## SCGB1A1 uteroglobin, Sus scrofa

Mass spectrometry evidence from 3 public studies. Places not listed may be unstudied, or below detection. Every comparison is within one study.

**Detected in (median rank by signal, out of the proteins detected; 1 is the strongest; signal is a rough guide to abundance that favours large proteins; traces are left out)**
  lung	#130 of 2800 (2 studies, 11 to 250)
  lung lower lobe	#900 of 3200 (1 study)
  lung upper lobe	#1800 of 2900 (1 study)